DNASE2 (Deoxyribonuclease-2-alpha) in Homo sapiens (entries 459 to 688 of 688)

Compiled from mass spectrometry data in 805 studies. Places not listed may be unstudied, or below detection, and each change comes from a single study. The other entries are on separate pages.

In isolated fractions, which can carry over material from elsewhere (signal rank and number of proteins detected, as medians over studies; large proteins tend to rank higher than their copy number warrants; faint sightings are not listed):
A549 cells, culture medium — no. 290 of 2900 (2 studies, 270 to 320)
Capan-2 cells, culture medium — no. 130 of 560 (1 study)
MCF-7 cells, culture medium — no. 130 of 580 (1 study)
K562 cells, mitochondria insoluble fraction — no. 310 of 2700 (1 study)
MHCC97L cells, culture medium — no. 200 of 1100 (1 study)
mesenchymal stromal cells, extracellular vesicles — no. 300 of 2200 (1 study)
KM12L4a cells, culture medium — no. 360 of 2700 (1 study)
HEK293 cells, mitochondria — no. 530 of 5200 (4 studies, 240 to 1100)
K562 cells, mitochondria soluble fraction — no. 360 of 2200 (1 study)
MDA-MB-468 cells, culture medium — no. 380 of 2400 (1 study)
SW480 cells, culture medium — no. 490 of 3700 (2 studies, 470 to 500)
HaCaT cells, culture medium — no. 260 of 980 (2 studies, 170 to 350)
MIA PaCa-2 cells, culture medium — no. 430 of 2500 (3 studies, 120 to 430)
LoVo cells, culture medium — no. 390 of 2100 (1 study)
COLO 205 cells, culture medium — no. 410 of 2200 (1 study)
BxPC-3 cells, culture medium — no. 490 of 2600 (1 study)
bronchial epithelial cells, mucus — no. 620 of 4000 (1 study)
bone marrow mesenchymal stromal cells, culture medium — no. 430 of 1900 (1 study)
HT-29 cells, culture medium — no. 490 of 2200 (1 study)
RPE1 cells, DNA-protein cross-links — no. 500 of 2200 (1 study)
WI-26 fibroblasts, culture medium — no. 510 of 2000 (1 study)
MDA-MB-231 cells, culture medium — no. 600 of 2700 (3 studies, 140 to 620)
nasal epithelial cells, mucus — no. 750 of 4000 (1 study)
A549 cells, early endosomes (Homo sapiens with Influenza A virus) — no. 1100 of 7400 (1 study)
stem cells from human exfoliated deciduous teeth, culture medium — no. 610 of 2100 (1 study)
pancreatic ductal adenocarcinoma cells, secretome — no. 750 of 3100 (1 study)
colorectal cancer cell lines, culture medium — no. 890 of 4100 (1 study)
HUVEC, culture medium — no. 800 of 3100 (1 study)
HEK293T cells, mitochondria — no. 780 of 2800 (1 study)
ASC52telo cells, extracellular vesicles — no. 960 of 3700 (1 study)
MDA-MB-231 cells, membranes — no. 1100 of 4300 (1 study)
metastatic melanoma tissue, extracellular vesicles — no. 1700 of 6000 (1 study)
IMR-90 cells, soluble fraction — no. 2100 of 7100 (1 study)

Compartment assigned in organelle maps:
lysosome — U2OS cells, Flp-In 293 cells, MRC-5 cells, fibroblasts, HFFF2 cells, liver, HEK293 cells, SGBS adipocytes, SGBS preadipocytes, CFBE41o- cells, A549 cells

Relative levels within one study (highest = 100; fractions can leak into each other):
HCC1419 cells 100, T47D cells 90, MDA-MB-157 cells 67, BT-20 cells 58, down to HCC1143 cells 33
HCC1937 cells 100, MDA-MB-468 cells 94, HCC2157 cells 89, MDA-MB-453 cells 70, down to SUM185PE cells 38
ML-2 cells 100, MM1 cells 92, U-937 cells 64, Mono-Mac-6 cells 57, down to SKM-1 cells 6
SK-MEL-3 cells 100, SH-4 cells 67, G-361 cells 57, RPMI-7951 cells 55, down to SK-MEL-1 cells 38
TALL-104 cells 100, COG-LL-394h cells 65, PEER cells 51, ALL-SIL cells 47, down to Kasumi-10 cells 12
KYSE-270 cells 100, TT cells 85, COR-L24 cells 30, SU.86.86 cells 26
induced pluripotent stem cells 100, HUVEC 53, iPSC-derived endothelial cells 15
stromal vascular fraction 100, white adipose tissue 54, adipocytes 43
PLC/PRF/5 cells 100, Hep3B cells 62, HuH-6 cells 58, Huh7 cells 52, down to HepG2 cells 12
A431 cells 100, MCF7 cells 75, NCI-H1975 cells 63, NCI-H2030 cells 61, down to BLM cells 14
colorectal cancer cell lines culture medium 100, cancer-associated fibroblasts culture medium 54, pancreatic cancer cell lines culture medium 50, lung cancer cell lines culture medium 44
PLC/PRF/5 cells 100, PH5CM-LTb1 cells 97, PH5CH-LTm cells 86, Hep3B cells 62, down to HepG2 cells 12
NCI-H1975 cells culture medium 100, NCI-H1437 cells culture medium 91, NCI-H23 cells culture medium 23
pancreatic stellate cells 100, PANC-1 cells 25, PANC-1 and stellate cell co-culture 23
CaOV3 cells 100, OVSAHO cells 44, ES-2 cells 44, A2780 cells 40, down to KURAMOCHI cells 14
K562 cells 100, NOMO-1 cells 21
fractions of HEK293T cells: SEC61b-positive ER membrane vesicles 100, microsomes 60, whole 49
fractions of MDA-MB-231 cells: large extracellular vesicles 100, motile vesicles 34, blebbisomes 32, small extracellular vesicles 9

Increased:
6 Gy irradiation (48 h) vs untreated, in PBRM1 knockout cells [human 1BR3-hTERT immortalized fibroblasts]: 2x (n=2)
long-term zinc treatment vs untreated [human 22Rv1 prostate cancer cells]: 2.4x (n=3)
22Rv1 prostate cancer cells vs benign RWPE-1 cells, both in MEM [human 22Rv1 prostate cancer cells vs human RWPE-1 benign prostate epithelial cells]: 1.7x (n=3)
PTGES3 CRISPRi knockdown vs control sgRNA [human 22Rv1 prostate cancer cells expressing CRISPRi]: 1.7x (n=3)
gemcitabine (20 nM, 24 h) vs untreated [human A375 melanoma cells]: 1.7x (n=3)
vemurafenib (24 h) vs untreated [human A375 melanoma cells]: 1.9x (n=3)
gefitinib (48 h) vs untreated, both with control siRNA [human A431 epidermoid carcinoma cells]: 1.4x (n=3)
100 µM paraquat (24 h) vs untreated [primary human brain microvascular endothelial cells expanded in culture]: 1.6x (n=3)
hESC-macrophage engraftment vs no macrophages, day 3 [engineered cardiac microtissues from human embryonic stem cell-derived cardiomyocytes and fibroblasts]: 3x (n=7)
hESC-macrophage engraftment vs no macrophages, day 14 [engineered cardiac microtissues from human embryonic stem cell-derived cardiomyocytes and fibroblasts]: 3.5x (n=9)
1 µM Compound X (18 h) vs DMSO vehicle [primary human intrahepatic cholangiocytes grown in culture]: 1.7x (n=3)
3 µM Compound X (18 h) vs DMSO vehicle [primary human intrahepatic cholangiocytes grown in culture]: 1.7x (n=3)
wild-type anastellin (30 µM, 24 h) vs untreated [conditioned basal media from primary human coronary artery smooth muscle cells]: 4.5x (n=3)
L37AY40A mutant anastellin (30 µM, 24 h) vs untreated [conditioned basal media from primary human coronary artery smooth muscle cells]: 2.2x (n=3)
p62 knockdown vs control shRNA [cultured human cancer cells carrying mutant p53 R273H]: 1.6x (n=2)
p53 and p62 double knockdown vs control shRNA [cultured human cancer cells carrying mutant p53 R273H]: 1.7x (n=2)
STM METTL3 inhibitor vs DMSO [secreted proteins in conditioned medium of cultured human cells]: 1.4x (n=4)
LIN28B siRNA vs non-targeting control siRNA [human Daoy medulloblastoma cells]: 1.7x (n=3)
14 days of differentiation (PBS) vs undifferentiated [human neural stem cells differentiated in culture for 14 days vs human neural stem cells in culture]: 1.7x (n=3)
60 days of differentiation vs undifferentiated stem cells [human neocortex-derived neuroepithelial stem cell cultures]: 2.2x (n=3)
90 days of differentiation vs undifferentiated stem cells [human neocortex-derived neuroepithelial stem cell cultures]: 3.2x (n=3)
120 days of differentiation vs undifferentiated stem cells [human neocortex-derived neuroepithelial stem cell cultures]: 2x (n=2)
embryoid bodies vs iPSCs [embryoid bodies differentiated from human hi12 iPSCs vs human hi12 induced pluripotent stem cells]: 1.4x (n=3)
embryoid body differentiation vs undifferentiated stem cells [embryoid bodies differentiated from human HS980 embryonic stem cells vs human HS980 embryonic stem cells]: 1.7x (n=3)
doxycycline-induced EWSR1-FLI1 knockdown vs untreated [human EW-1 Ewing sarcoma cells with doxycycline-inducible EWSR1-FLI1 shRNA]: 1.6x (n=3)
invasive carcinoma vs FOXJ1-negative epithelium [laser-microdissected epithelial cells from human fallopian tube lesions and high-grade serous carcinoma]: 2.1x (n=6)
cerebral amyloid angiopathy vs non-demented controls (Braak 0-3) [frontal cortex tissue homogenates from human donors]: 1.7x (n=5)
differentiated glioma cells vs glioma stem-like cells [conditioned medium of patient-derived human glioblastoma cell lines MGG4, MGG6 and MGG8]: 6.9x (n=3)
NAA35 knockout vs wild type [human HAP1 cells]: 6.4x (n=4)
gefitinib-resistant HCC827/GR vs parental HCC827 [human HCC827 lung adenocarcinoma cells]: 1.5x (n=3)
TGFB1 (10 ng/mL, 48 h) vs untreated [human HCCLM3 hepatocellular carcinoma cells]: 2x (n=3)
GTPBP8 knockout vs wild type [mitochondria isolated from human HEK293 cells]: 1.6x (n=3)
COX6B1 knockout vs wild type [human HEK293 cells]: 1.6x (n=3)
ATP5F1B knockout vs wild type [human HEK293 cells]: 1.7x (n=3)
SDHA knockout vs control [human HEK293 cells]: 1.7x (n=3)
cysteine-free medium vs complete medium (24 h) [human HEK293T cells]: 1.6x (n=4)
14 days on 2D polystyrene vs day 0 [CD34-positive hematopoietic stem cells from mobilized peripheral blood of healthy donors, expanded in vitro]: 1.8x (n=4)
14 days on 3D PDMS scaffolds vs day 0 [CD34-positive hematopoietic stem cells from mobilized peripheral blood of healthy donors, expanded in vitro]: 2.6x (n=4)
sodium butyrate (0.5 mM, 5 days) vs undifferentiated [human HL-60 clone 15 cells]: 5.1x (n=4)
sodium butyrate plus IL-5 (5 days) vs undifferentiated [human HL-60 clone 15 cells]: 5.4x (n=4)
PHD2 and GSTP1 double knockout vs control [human HT29 colorectal cancer cells]: 3.1x (n=3)
10 µM DUBTAC A1 (48 h) vs DMSO [human Huh7 cells]: 1.6x (n=3)
replicative senescent vs proliferative [total lysate of human IMR90 lung fibroblasts]: 1.5x (n=4)
DMAG-17 (3 days) vs untreated [proliferative early-passage human IMR90 lung fibroblasts]: 1.6x (n=3)
serum starvation (0.01% FBS, 1 day) vs complete medium [proliferative early-passage human IMR90 lung fibroblasts]: 1.5x (n=3)
hydrogen peroxide (2 h, lysed 24 h later) vs untreated [proliferative early-passage human IMR90 lung fibroblasts]: 1.7x (n=3)
induced hepatocytes vs iPSCs, both control [induced hepatocytes differentiated from human iPSCs in culture vs human induced pluripotent stem cells]: 1.7x (n=5)
JC polyomavirus infection (day 21) vs mock infection [small extracellular vesicles from the supernatant of human iPSC-derived astrocytes]: 2.2x (n=4)
day 17 of differentiation vs day 0 [human induced pluripotent stem cells differentiated into keratinocytes in culture]: 2.4x (n=5)
day 4 of differentiation vs day 0 iPSCs [human Ff-I01 iPSCs differentiated into hepatocyte-like cells in 2D culture]: 1.7x (n=2)
day 7 of differentiation vs day 0 iPSCs [human Ff-I01 iPSCs differentiated into hepatocyte-like cells in 2D culture]: 2.5x (n=3)
day 9 of differentiation vs day 0 iPSCs [human Ff-I01 iPSCs differentiated into hepatocyte-like cells in 2D culture]: 3.2x (n=3)
day 11 of differentiation vs day 0 iPSCs [human Ff-I01 iPSCs differentiated into hepatocyte-like cells in 2D culture]: 2.6x (n=3); this study has 3 more such comparisons
PMA vs untreated, in SNORD91A-inactivated cells [human K562 cells with SNORD91A gene inactivated]: 1.6x (n=4)
MYLIP knockdown vs non-targeting control [lysosomes isolated by Lyso-IP from human K562 CRISPRi cells (total lysosomal extract)]: 1.6x (n=3)
LIN28A shRNA knockdown vs scrambled shRNA [human imatinib-resistant ImR K562 cells transduced with shRNA]: 1.8x (n=3)
chromophobe renal cell carcinoma tumour vs adjacent healthy kidney tissue [adjacent non-tumour kidney tissue from patients with chromophobe renal cell carcinoma]: quantified only in chRCC tumour (n=10)
differentiation day 1 (24 h) vs proliferating myoblasts (day -1) [immortalized human KM155C25 skeletal muscle satellite cells]: 1.5x (n=3)
differentiation day 2 (48 h) vs proliferating myoblasts (day -1) [immortalized human KM155C25 skeletal muscle satellite cells]: 1.4x (n=3)
severe alcohol-related hepatitis vs healthy liver [RIPA-soluble protein fraction of human liver tissue]: 3.2x (n=11)
LNCaP prostate cancer cells vs benign RWPE-1 cells, both in MEM [human LNCaP prostate cancer cells vs human RWPE-1 benign prostate epithelial cells]: 1.9x (n=3)
compound T (48 h) vs DMSO [human LNCaP cells]: 1.6x (n=3)
TGF-β1 (10 days) vs untreated [human MCF10A cells]: 1.5x (n=2)
co-culture with neural progenitor cells vs spheroids alone [human MCF-7 breast cancer cells FACS-sorted from 3D spheroids]: 2.2x (n=4)
palbociclib (7 days) vs DMSO, in serum-containing medium [human MDA-MB-231 breast cancer cells]: 1.9x (n=2)
palbociclib (7 days) vs DMSO, serum-free medium for the last 24 h [human MDA-MB-231 breast cancer cells]: 2x (n=3)
E14 (1 µM, 18 h) vs DMSO [human MM.1S multiple myeloma cells]: 1.8x (n=4)
ALKAL2 with lorlatinib vs ALKAL2 alone, 24 h [human NB1 neuroblastoma cells]: 1.6x (n=2)
day 120 vs day 40 in hSYN1::dTomato+ neurons [hSYN1::dTomato-positive cells FACS-sorted from telencephalic organoids grown from human H9 dual reporter stem cells]: 2.2x (n=3)
doxycycline-induced CDS2 knockout vs DMSO vehicle [human OMM2.5 uveal melanoma cells expressing Cas9 with a doxycycline-inducible CDS2 sgRNA]: 1.9x (n=3)
RMC-7977 (168 h) vs DMSO [human PANC-1 pancreatic cancer cells]: 2.5x (n=3)
5 uM brequinar (24 h) vs DMSO [human PaTu-8988T pancreatic cancer cells]: 1.4x (n=3)
STAU1 knockdown vs control [human RD embryonal rhabdomyosarcoma cells]: 1.7x (n=3)
day 3 vs day 0 of neuronal induction, 2D culture [human ReNcell neural stem cells differentiated into neurons]: 2.4x (n=2)
day 8 vs day 0 of neuronal induction, 2D culture [human ReNcell neural stem cells differentiated into neurons]: 2.3x (n=2)
day 18 vs day 0 of neuronal induction, 2D culture [human ReNcell neural stem cells differentiated into neurons]: 3.4x (n=2)
day 3 vs day 0 of neuronal induction, 3D culture [human ReNcell neural stem cells differentiated into neurons]: 1.6x (n=2)
palbociclib 6 days vs 2 days [human RPE1 cells arrested in G1 with palbociclib]: 1.5x (n=3)
differentiated vs undifferentiated, wild type [human SH-SY5Y neuroblastoma cells]: 1.8x (n=3)
retinoic acid in 10% FBS for 6 days vs undifferentiated [human SH-SY5Y neuroblastoma cells]: 1.8x (n=3)
retinoic acid in 3% FBS for 6 days vs undifferentiated [human SH-SY5Y neuroblastoma cells]: 1.6x (n=3)
abrocitinib 4 weeks vs before treatment, lesional skin [skin tape strips from adults with moderate-to-severe atopic dermatitis, abrocitinib arm]: 4.6x (n=11)
CDS2 knockout vs control sgRNA [human SK-MEL-2 melanoma cells]: 1.7x (n=4)
Semliki Forest virus infection vs mock [human THP-1 cells]: 1.5x (n=4)
40 nM bis-HTE-dd-cGAMP for 18 h vs untreated [human THP-1 monocytic cells]: 1.8x (n=4)
PMA-differentiated M0 macrophages vs undifferentiated THP-1 monocytes [PMA-differentiated human THP-1 macrophages vs human THP-1 cells]: 6.8x (n=3)
2% DMSO vs N2B27 medium without DMSO [human naive pluripotent stem cells differentiated in 2D culture toward trophectoderm]: 2.2x
prostratin vs untreated [human U1 promonocytic cells latently infected with HIV-1]: 1.4x (n=3)
DON vs untreated [human U1 promonocytic cells latently infected with HIV-1]: 1.8x (n=3)
DON plus prostratin vs untreated [human U1 promonocytic cells latently infected with HIV-1]: 1.4x (n=3)
TNF plus Smac mimetic plus IDN-6556 (3 h) vs untreated [culture supernatant of human U937 cells]: 2.8x (n=4)
GRASP55 knockout vs wild type [secreted proteins in culture medium of human WI-26 fibroblasts]: 2.6x (n=4)
aging vs control [human WI-38 fibroblast cells]: 2.6x

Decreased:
CR-1-31-B (10 nM, 36 h) vs DMSO [human A375 melanoma cells]: 1.7x (n=4)
CR-1-31-B (10 nM, 36 h) vs DMSO [BRAF-inhibitor-resistant human A375R melanoma cells selected with PLX4032]: 1.8x (n=4)
50 µM morphine (24 h) vs untreated [primary human brain microvascular endothelial cells grown in culture]: 1.5x (n=3)
prototypic OROV BeAn infection vs mock [brain organoids derived from human induced pluripotent stem cells]: 2.7x (n=3)
novel reassortant OROV infection vs mock [brain organoids derived from human induced pluripotent stem cells]: 2.3x (n=3)
BT-549 triple-negative breast cancer cells vs non-tumorigenic MCF-10A cells [human BT-549 breast cancer cells vs human MCF-10A breast epithelial cells]: 2.8x (n=9)
day 43 vs day 0 of differentiation [human cerebral organoids derived from stem cells]: 1.4x (n=4)
cortical organoids (IDMA medium) vs undifferentiated iPSCs [10-week cortical organoids differentiated from human induced pluripotent stem cells vs human induced pluripotent stem cells (UCLiOO017-A-1 line)]: 4.1x (n=3)
cortical organoids (BrainPhys medium) vs undifferentiated iPSCs [10-week cortical organoids differentiated from human induced pluripotent stem cells vs human induced pluripotent stem cells (UCLiOO017-A-1 line)]: 3.4x (n=3)
Plasmax vs DMEM culture medium [human CRL-1620 brain cancer cells]: 2.1x (n=3)
toxic epidermal necrolysis vs healthy skin [pan-cytokeratin-positive keratinocytes laser-microdissected from FFPE skin biopsies of people]: 2x (n=5)
BI03058451 (1 µM, 24 h) vs DMSO [human HEK293 cells]: 1.4x (n=3)
cycloheximide (100 µg/ml, 24 h) vs DMSO [human HEK293 cells]: 1.4x (n=3)
CC-885 (1 µM, 24 h) vs DMSO [human HEK293 cells]: 1.3x (n=3)
MFN2-FLAG re-expression vs MFN2 knockout [human HEK293 cells]: 1.7x (n=5)
MG132 vs DMSO in complete medium [human HEK293T cells]: 1.5x (n=4)
MG132 vs DMSO in cysteine-free medium [human HEK293T cells]: 2.2x (n=4)
LYSET knockout vs wild type [lysosomes purified from human HEK293T cells]: 18x (n=3)
diclofenac vs DMSO vehicle [human HepG2 hepatoma cells]: 1.5x (n=3)
follistatin vs untreated [human embryonic stem cell-derived skeletal muscle myotubes (GENEA016 line) differentiated in culture]: 1.7x (n=3)
MERS-CoV infection (24 h) vs mock [human Huh7 hepatoma cells]: 1.3x (n=3)
day 6 vs day 0 of neuronal differentiation [H9 human embryonic stem cells differentiating into induced neurons by NGN2 induction]: 1.4x (n=2)
day 8 vs day 0 of neuronal differentiation [H9 human embryonic stem cells differentiating into induced neurons by NGN2 induction]: 2x (n=2)
day 10 vs day 0 of neuronal differentiation [H9 human embryonic stem cells differentiating into induced neurons by NGN2 induction]: 2.3x (n=2)
day 12 vs day 0 of neuronal differentiation [H9 human embryonic stem cells differentiating into induced neurons by NGN2 induction]: 3.3x (n=2)
iPSC 201B7 vs parental dermal fibroblasts [human induced pluripotent stem cells 201B7 vs human dermal fibroblasts HDF1388 in culture]: 2.6x (n=3)
lesional vs non-lesional skin of psoriasis patients [laser-microdissected inner epidermis (excluding stratum corneum) of human skin biopsies]: 2x (n=8)
lesional psoriasis skin vs healthy control skin [laser-microdissected inner epidermis (excluding stratum corneum) of human skin biopsies]: 2.9x (n=8)
iPSC-derived endothelial cells (day 21) vs undifferentiated iPSCs [human iPSC-derived endothelial cells vs human induced pluripotent stem cells]: 6.6x (n=3)
passage 0 vs day 17 of differentiation [human induced pluripotent stem cells differentiated into keratinocytes in culture]: 2x (n=5)
apical-out suspension culture vs Matrigel culture, both in differentiation medium for 6 days [human jejunal enteroids derived from adult stem cells]: 3.2x (n=4)
chronic BRAF-inhibitor resistant vs parental, both DMSO-treated [human K029A melanoma cells]: 2.1x (n=3)
ATP6V1E1 knockdown vs non-targeting control [lysosomes isolated by Lyso-IP from human K562 CRISPRi cells (total lysosomal extract)]: 3.4x (n=3)
imatinib-resistant ImR vs parental K562, both drug-free [human K562 chronic myeloid leukemia cells and their imatinib-resistant derivative ImR]: 2.1x (n=4)
PUM2 siRNA vs non-targeting siRNA [human KGN granulosa tumor cells]: 1.6x (n=3)
stimulation (anti-CD3/CD28, IL-12, IL-18, 18 h) vs IL-2 only [IL-2 expanded human MAIT cells isolated from blood and cultured]: 1.7x (n=4)
ruxolitinib vs untreated, both in hypoxia (1% O2) [mitochondria isolated from human MCF-7 cells]: 2x
STARD7 shRNA knockdown vs control shRNA [human MCF7 breast cancer cells]: 2.2x (n=3)
long-term estrogen-deprived (LTED) vs parental, both serum-starved and unstimulated [human MCF7 breast cancer cells]: 1.6x (n=3)
long-term estrogen deprivation vs parental regular medium [human MCF7 breast cancer cells]: 1.5x (n=3)
MDA-MB-231 triple-negative breast cancer cells vs non-tumorigenic MCF-10A cells [human MDA-MB-231 breast cancer cells vs human MCF-10A breast epithelial cells]: 3.5x (n=9)
TA shRNA knockdown vs wild type (10 days) [human MKL-1 Merkel cell carcinoma cells]: 1.5x (n=3)
M1 polarization (LPS + IFN-gamma) vs M2 polarization (IL-4 + IL-13) [in vitro polarized macrophages derived from blood monocytes of healthy donors]: 3.1x (n=3)
ALKAL2 (24 h) vs untreated [human NB1 neuroblastoma cells]: 1.6x (n=2)
IFN-γ (48 h) vs no IFN-γ, both with negative control siRNA [human NCI-H1944 lung adenocarcinoma cells]: 1.5x (n=3)
day 21 neural stem cells vs day 0 iPSCs [3D neural stem cell spheroids derived from human SBAD2 iPSCs by neural induction vs human SBAD2 induced pluripotent stem cells]: 1.8x (n=5)
HPV8-E7 wild type vs empty vector [culture supernatant of human N/TERT keratinocytes grown on fibronectin]: quantified only in empty vector (n=6)
12 h after enzymatic dissociation vs undissociated monolayer [human induced pluripotent stem cell-derived retinal pigment epithelium monolayers]: 1.5x (n=3)
48 h after enzymatic dissociation vs undissociated monolayer [human induced pluripotent stem cell-derived retinal pigment epithelium monolayers]: 2x (n=3)
enlarged cells vs contact-inhibited cells, both in palbociclib for 6 days [human RPE1 cells arrested in G1 with palbociclib]: 1.5x (n=3)
KSFM vs MEM culture medium in RWPE-1 cells [human RWPE-1 benign prostate epithelial cells]: 1.6x (n=3)
lapatinib plus human serum vs lapatinib alone [human SK-BR-3 breast cancer cells]: 1.6x (n=2)
2 days after wounding vs 1 day after wounding [full-thickness skin biopsies from leg wounds of healthy older adults]: 1.8x (n=14)
7 days after wounding vs 1 day after wounding [full-thickness skin biopsies from leg wounds of healthy older adults]: 2x (n=14)
West Nile virus infection vs mock [human SK-N-SH neuroblastoma cells]: 2.1x (n=3)
synovial sarcoma vs undifferentiated pleomorphic sarcoma [formalin-fixed paraffin-embedded soft tissue sarcoma tumours from patients]: 1.6x (n=8)
4 days vs 0 min of differentiation [human pluripotent stem cells differentiating into cerebral organoids]: 1.3x (n=4)
8 days vs 0 min of differentiation [human pluripotent stem cells differentiating into cerebral organoids]: 1.5x (n=4)
temozolomide for 6 days vs untreated [human U251 glioblastoma cells under continuous temozolomide treatment]: 2.1x (n=5)
32 °C vs 37 °C in CPSF6 knockdown cells [human U-2 OS osteosarcoma cells]: 1.6x (n=4)
1 mM glyoxal (48 h) vs untreated [primary human umbilical vein endothelial cells (HUVEC)]: 1.9x (n=4)
CKD stage 5 vs healthy controls [urine of adult people]: 5.3x (n=6)

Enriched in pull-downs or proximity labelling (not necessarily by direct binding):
HA-calnexin pull-down vs HA tag alone, mock-infected [anti-HA pull-downs from human A549 cells constitutively expressing HA-tagged proteins]: 55x (n=4)
TMEM192-3xHA vs TMEM192-2xFLAG IP, in parental cells [lysosome immunoprecipitations from human 293T cells expressing tagged TMEM192]: 730x (n=4)
TMEM192-3xHA vs TMEM192-2xFLAG IP, in TECPR2 mutant cells [lysosome immunoprecipitations from human 293T cells expressing tagged TMEM192]: 790x (n=4)
3D spheres enriched for cancer stem cells vs adherent 2D culture [primary high-grade serous ovarian cancer cells derived from patient ascites and cultured ex vivo]: 2.3x (n=10)

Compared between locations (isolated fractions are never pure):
late vs early endosomes, infected without amphotericin B [Homo sapiens A549 cells]: 6x higher (n=3)
primary adipocytes vs stromal vascular fraction [Homo sapiens]: 2.1x lower (n=7)
nucleus vs cytosol, resting cells [Homo sapiens CD4+ T cells]: 2.8x lower (n=3)
membrane/organelle fraction vs cytosol, resting cells [Homo sapiens CD4+ T cells]: 1.5x lower (n=3)
supermeres vs extracellular vesicle pellet, 2D culture [conditioned medium of human DiFi colorectal cancer cells]: quantified only in Supermere 2D (n=3)
supermeres vs extracellular vesicle pellet, 3D culture [conditioned medium of human DiFi colorectal cancer cells]: 6.6x higher (n=3)
foreskin fibroblasts vs H9 embryonic stem cells [Homo sapiens]: 1.4x higher (n=3)
foreskin fibroblasts vs HS980 embryonic stem cells [Homo sapiens]: 1.4x higher (n=3)
immortalized HCMEC/D3 cells vs primary HBMVEC [Homo sapiens]: 1.6x lower (n=3)
nuclear fraction vs cytoplasmic fraction [Homo sapiens HEK293F cells]: quantified only in cytoplasm input (n=4)
HepG2 cells vs PH5CH hepatocytes [Homo sapiens]: 2.8x lower (n=3)
HLE cells vs PH5CH hepatocytes [Homo sapiens]: 1.6x lower (n=3)
HUVECs vs iPSCs [Homo sapiens]: 1.9x lower (n=3)
hiPS cells vs HEK293 cells, both carrying inducible KRAB-dCas9 [Homo sapiens]: 2x higher (n=3)
KURAMOCHI vs OVSAHO cells [Homo sapiens]: 2.9x lower (n=6)
KURAMOCHI vs CAOV3 cells [Homo sapiens]: 6.3x lower (n=6)
CD44-negative GLAST-negative oligodendrocyte-like cells vs CD44-positive GLAST-positive astrocyte-like cells [sorted cells of the IDH1-mutant astrocytoma-derived line LGG275 after growth factor withdrawal]: 1.6x lower (n=3)
MoVes vs small EVs [extracellular vesicles from human MDA-MB-231 breast cancer cells]: 3.3x higher (n=3)
whole adipose tissue vs stromal vascular fraction [Homo sapiens]: 1.7x lower (n=7)